PA4495 DUF541 domain-containing protein, Pseudomonas aeruginosa [Q9HVS6]

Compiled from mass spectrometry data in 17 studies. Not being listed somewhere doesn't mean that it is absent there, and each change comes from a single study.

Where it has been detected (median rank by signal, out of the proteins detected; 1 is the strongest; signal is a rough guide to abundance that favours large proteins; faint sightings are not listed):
- cultured cells; rank 360 of 2800 (11 studies, middle half 110 to 520)
- cultured cells (Pseudomonas aeruginosa with Pseudomonas phage phiKZ); rank 530 of 3000 (2 studies, 470 to 600)
- cultured cells (Pseudomonas aeruginosa with Pseudomonas phage WCHPA-P1); rank 720 of 3400 (1 study)
- intracellular in epithelial cells (Pseudomonas aeruginosa with Homo sapiens); rank 980 of 4200 (1 study)

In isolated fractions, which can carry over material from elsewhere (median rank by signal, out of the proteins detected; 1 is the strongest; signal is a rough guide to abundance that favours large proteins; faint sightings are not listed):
- cultured cells, soluble fraction; rank 240 of 2200 (1 study)
- cultured cells, extracellular vesicles; rank 240 of 1500 (2 studies, 180 to 310)

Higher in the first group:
- Pseudomonas aeruginosa clinical isolate LESB58 grown in cation-adjusted Mueller-Hinton broth | hydrogen peroxide (2 h) vs untreated 2 h control | 2.3x (n=4)
- Pseudomonas aeruginosa clinical isolate LESB58 grown in cation-adjusted Mueller-Hinton broth | carbenicillin (4 h) vs untreated 4 h control | 2.1x (n=4)

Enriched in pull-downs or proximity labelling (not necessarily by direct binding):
- probe-labelled, biotin-enriched proteins from Pseudomonas aeruginosa PAO1 cells | heme probe IW02 vs DMSO | 2.2x (n=4)